## Slco2a1, Solute carrier organic anion transporter family member 2A1 in Mus musculus

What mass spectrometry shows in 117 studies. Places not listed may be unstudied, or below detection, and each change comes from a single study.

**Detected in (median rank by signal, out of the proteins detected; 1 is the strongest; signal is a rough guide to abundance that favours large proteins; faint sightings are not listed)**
kidney glomerulus: no. 460 of 8800 (1 study)
glomerular endothelial cells: no. 430 of 4000 (1 study)
glomeruli: no. 680 of 9700 (1 study)
lung: no. 1000 of 5000 (21 studies, middle half 500 to 1300)
skeletal muscle endothelial cells: no. 420 of 810 (1 study)
glomerulus: no. 1000 of 4100 (4 studies, 210 to 1500)
heart endothelial cells: no. 470 of 820 (1 study)
mesangial cells: no. 1100 of 3500 (1 study)
lung tumor: no. 1400 of 5500 (1 study)
liver sinusoidal endothelial cells: no. 1700 of 6500 (1 study)
podocytes: no. 1200 of 3500 (1 study)
pancreatic cancer cells: no. 1900 of 7100 (1 study)
tenocytes: no. 2000 of 6200 (1 study)
lung neutrophils: no. 1700 of 3800 (1 study)
embryonic fibroblasts: no. 2400 of 6400 (7 studies, 1300 to 4900)
NIH-3T3 cells: no. 2500 of 5800 (2 studies, 2300 to 2600)
sperm: no. 2000 of 3800 (2 studies, 1600 to 2400)
hepatocytes: no. 2800 of 7100 (2 studies, 2100 to 3500)
lymph node fibroblastic reticular cells: no. 1800 of 2800 (1 study)
liver endothelial cells: no. 2300 of 4100 (1 study)
spleen: no. 3400 of 8100 (7 studies, 2400 to 6000)
colon: no. 3400 of 8200 (2 studies, 2600 to 4200)
gastric epithelial cells: no. 2500 of 4400 (1 study)
visceral adipose tissue: no. 3700 of 8700 (1 study)
jejunum: no. 3500 of 7600 (2 studies, 2600 to 4500)
liver: no. 3200 of 6000 (29 studies, middle half 2900 to 3600)
intestinal epithelial cells: no. 3700 of 7300 (1 study)
pericytes: no. 3100 of 5000 (1 study)
Hepa 1-6 cells: no. 3900 of 7800 (1 study)
kidney: no. 3600 of 6300 (12 studies, middle half 3100 to 4500)
small intestine: no. 3900 of 6900 (1 study)
thoracic aorta: no. 4300 of 7900 (1 study)
CD8+ T cells: no. 4200 of 7700 (1 study)
subcutaneous adipose tissue: no. 4600 of 8700 (1 study)
LM3 cells: no. 3700 of 5800 (1 study)
ileum: no. 3800 of 6100 (1 study)
intestine: no. 4400 of 7800 (2 studies, 3800 to 5000)
stomach: no. 4400 of 7700 (3 studies, 2900 to 4800)
colon epithelial cells: no. 4300 of 6800 (3 studies, 3000 to 4700)
lung fibroblasts: no. 4500 of 7100 (1 study)
thymus: no. 4700 of 7900 (2 studies, 4500 to 4900)
kidney tubules: no. 4300 of 6600 (1 study)
ovary: no. 5000 of 7900 (1 study)
large intestine: no. 4800 of 7300 (1 study)
dorsal root ganglion: no. 5800 of 8800 (2 studies, 5500 to 6200)
hepatoma cells: no. 6000 of 8600 (1 study)

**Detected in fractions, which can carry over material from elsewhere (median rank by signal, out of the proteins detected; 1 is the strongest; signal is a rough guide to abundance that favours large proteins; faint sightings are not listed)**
embryonic fibroblasts, cell surface: no. 87 of 570 (1 study)
lung, nuclear extract: no. 400 of 7400 (1 study)
lung, integral membranes: no. 250 of 2200 (1 study)
lung, insoluble fraction: no. 370 of 2000 (1 study)
lung, soluble fraction: no. 430 of 1900 (1 study)
lung, extracellular vesicles: no. 570 of 2600 (1 study)

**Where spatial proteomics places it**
plasma membrane: liver

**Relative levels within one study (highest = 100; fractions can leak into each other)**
glomerular endothelial cells 100, mesangial cells 23, podocytes 15
lung 100, kidney 48
liver 100, kidney 62, brain 14
lung 100, spleen 12, stomach 11, liver 5, down to kidney 3
fractions of 4T1 cells: motile vesicles 100, blebbisomes 33, small extracellular vesicles 30, 2800 g pellet 23, down to large extracellular vesicles 20

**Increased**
Compound 27 Elovl1 inhibitor (7 days) vs vehicle — membrane fraction of bone marrow cells from INR leukemic mice co-cultured with bone marrow endothelial cells — 4.2× (n=3)
wild-type C. rodentium-attached cells (6 dpi) vs uninfected — EpCAM+ colonic epithelial cells sorted from distal colon of C57BL/6 mice — 1.7× (n=3)
CRM12 C. rodentium-attached cells (6 dpi) vs uninfected — EpCAM+ colonic epithelial cells sorted from distal colon of C57BL/6 mice — 1.6× (n=3)
C. rodentium-attached vs non-attached cells, wild-type infection at 6 dpi — EpCAM+ colonic epithelial cells sorted from distal colon of C57BL/6 mice — 2.9× (n=3)
C. rodentium-attached vs non-attached cells, CRM12 infection at 6 dpi — EpCAM+ colonic epithelial cells sorted from distal colon of C57BL/6 mice — 2.7× (n=3)
Beng50 vs untreated, wild-type cells — cultured mouse cells with wild-type ZNG1 — 2.1× (n=4)
CYLD-deficient vs wild-type, day 3 of reprogramming — mouse embryonic fibroblasts and early iPSC colonies during reprogramming with Yamanaka factors — 1.6× (n=3)
ischemia-reperfusion injury vs sham, both on control diet — kidney of male mice — 1.6× (n=3)
ischemia-reperfusion injury vs sham, both on methionine-deprived diet — kidney of male mice — 1.6× (n=3)
32 °C vs 37 °C, both in 350 mOsm/l medium — quiescent primary lung fibroblasts from mice, grown to confluence in culture — 1.7× (n=2)
osmotic stress (sucrose 450 mosm/L, 24 h) vs control medium, both Bpgm knockdown — mouse embryonic fibroblast (MEF) cells — 2.3× (n=5)
tirapazamine-resistant subline (kept in 5 µM tirapazamine) vs parental line — mouse MH22a hepatoma cells — 2× (n=3)
cerulein-induced acute pancreatitis vs sham — pancreas of mice — 1.9× (n=6)

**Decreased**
ZNG1 mutant vs wild type, both with Beng50 — cultured mouse cells with mutant ZNG1 vs cultured mouse cells with wild-type ZNG1 — 2.3× (n=4)
Foxn1 overexpression vs GFP control, both in hypoxia — cultured mouse keratinocytes co-cultured with dermal fibroblasts — 1.8×
advanced NASH (fibrotic) vs normal — liver of mice — 3.5× (n=8)
high-fat diet vs normal chow diet — liver of mice — 4.8× (n=8)
450 mOsm/l medium vs 350 mOsm/l control, both at 37 °C — quiescent primary lung fibroblasts from mice, grown to confluence in culture — 1.6× (n=2)
Erk1 R84H vs wild-type Erk1, day 3 — NIH3T3 mouse fibroblast stable clones expressing human Erk1 — 1.9× (n=3)
day 3 vs day 1 after plating, Erk1 R84S — NIH3T3 mouse fibroblast stable clones expressing human Erk1 — 1.7× (n=3)
cold (5 °C) vs thermoneutral (30 °C), 3 weeks — subcutaneous white adipose tissue of male C57BL/6J mice — 1.7× (n=5)

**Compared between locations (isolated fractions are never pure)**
MoVes vs small EVs — extracellular vesicles from mouse 4T1 breast cancer cells — 3.8× higher (n=3)
MoVes vs large EVs — extracellular vesicles from mouse 4T1 breast cancer cells — 4.2× higher (n=3)
brain capillary fraction vs whole brain lysate — Mus musculus — 34× higher (n=4)
kidney vs brain — Mus musculus — 4.4× higher (n=2)
liver vs brain — Mus musculus — 7.1× higher (n=2)
lung vs kidney — Mus musculus — 1.8× higher (n=3)
lung vs liver, ZT7 — Mus musculus nuclear extract — 25× higher (n=3)
lung vs liver, ZT10 — Mus musculus nuclear extract — 23× higher (n=3)
mesangial cells vs endothelial cells — Mus musculus — 3× lower (n=5)
podocytes vs endothelial cells — Mus musculus — 4.5× lower (n=5)